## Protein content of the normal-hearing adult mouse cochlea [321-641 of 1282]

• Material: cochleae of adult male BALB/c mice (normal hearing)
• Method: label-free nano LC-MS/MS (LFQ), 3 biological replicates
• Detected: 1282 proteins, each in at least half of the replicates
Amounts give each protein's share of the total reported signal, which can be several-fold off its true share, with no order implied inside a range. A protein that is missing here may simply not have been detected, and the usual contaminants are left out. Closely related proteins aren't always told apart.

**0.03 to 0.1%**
Atic; Atp5pf; Atp5po; Dync1h1; Hadh; Impa1; Ndufs1; Pcna; Prdx3; Psmc3; Rbbp4; Rbm3; Septin7; Sucla2; Tectb; Txn; Usp5.

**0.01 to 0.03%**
Abhd14b; Acadl; Acadm; Acat2; Aco1; Acot1; Acp1; Actr1a; Actr2; Add1.
Adk; Ak1; Akap12; Aldh6a1; Aldh7a1; Aldh9a1; Aldoc; Alpl; Anxa6; Ap2b1.
Apoh; Arcn1; Arpc1b; Arpc2; Arpc3; Arpc4; Arpc5; Atp5f1c; Basp1; Bgn.
Ca1; Camk2d; Cand1; Capg; Capn2; Capns1; Caprin1; Capza1; Cat; Cbr3.
Cct7; Cdc37; Cfl2; Ckmt1; Clec3b; Clic4; Clta; Cmpk1; Cnpy2; Col11a2.
Col14a1; Col2a1; Cope; Coro1b; Cox5a; Cp; Cryl1; Cryz; Cs; Cst3.
Cstb; Ctsz; Cttn; Dazap1; Dbnl; Dclk1; Dcn; Dcps; Ddah2; Ddx1.
Ddx17; Ddx3x/D1Pas1; Des; Dhx9; Dlat; Dpy30; Dynll2; Dynlrb1; Eci1; Eef1b.
Eif3f; Eif3i; Eif4h; Elane; Enah; Eno3; Epb41l2; Erp44; Ezr; F2.
Fabp3; Fabp4; Fbln5; Fga; Fkbp1a; Fkbp4; Fmod; Fscn1; Fubp1; Fus.
Gas2; Gdi1; Gmfb; Grn; Gsr; H1-0; H1-3; Hadhb; Hdhd2; Hdlbp.
Hmgb1; Hnrnpa0; Hnrnpc; Hnrnpdl; Hnrnpul2; Hsd17b10; Hspa4l; Hsph1; Hyou1; Inmt.
Iqgap2; Isyna1; Ivd; Kng1; Kpnb1; Krt18; Krt8; Lap3; Lasp1; Lcn2.
Lin7c; Lrp1; Lsp1; Map1b; Map4; Mapre1; Marcks; Matn1; Matr3; Mbnl1.
Mpo; Mpst; Mtap; Mthfd1; Myh10; Myh14; Myh8; Nans; Nap1l1; Napa.
Naxe; Ndufs3; Ndufs6; Ndufv1; Ndufv2; Nebl; Nherf1; Nid1; Nid2; Npepps.
Nsf; Nsfl1c; Nucb1; Numa1; Ogdh; Otub1; Oxct1; Pa2g4; Pacsin2; Pafah1b2.
Paics; Pak2; Pdha1; Pdia4; Pf4; Pfas; Pfkl; Pfkm; Pglyrp1; Pgm1.
Pgp; Phpt1; Plcd1; Plg; Plin3; Pls3; Pnp; Ppa1; Ppib; Ppp1cb.
Ppp1r1b; Ppp2ca; Prelp; Prkar1a; Prkcsh; Prps1/Prps2; Psat1; Psma1; Psma2; Psma3.
Psma4; Psma6; Psmb4; Psmc2; Psmc4; Psmc6; Psmd2; Psmd4; Psmd5; Psme1.
Ptpa; Pycr3; Pygb; Ester hydrolase C11orf54 homolog (Q91V76); Qki; Rab11b/Rab11a; Rab1a; Rab2a/Rab2b; Rab7a; Rac2.
Rbbp9; Rcn3; Rida; Rpl11; Rpl14; Rpl23; Rpl23a; Rpl30; Rpl4; Rpl7a.
Rplp0; Rps16; Rps17; Rps2; Rps20; Rps21; Rps27a/Uba52/Ubb/…; Rps28; Rps3a; Rps4x.
Rps7; Rsu1; Rtcb; RTRAF; Ruvbl1; Ruvbl2; S100a11; Sars1; Scp2; Sec31a.
Selenbp1/Selenbp2; Septin9; Sf1; Sf3b3; Sh3bgrl; Sh3bgrl3; Slc25a4; Snca; Snd1; Snu13.
Snx2; Snx3; Sod2; Sorbs1; Sorbs2; Sord; Sparc; Sparcl1; Spta1; Sri.
St13; Syncrip; Tagln; Tbca; Tgm2; Timm9; Tln2; Tmod3; Tmpo; Tmsb10.
Tpd52; Tpp1; Tpr; Tubb2a; Tubb2b; Tubb3; Twf1; Txndc17; Txndc5; Txnl1.
Txnrd1; Uap1l1; Ube2n; Ube2v1; Uchl1; Ugp2; Uqcrc1; Uqcrc2; Vasp; Vat1.
Vdac1; Vtn; Xpnpep1; Zyx.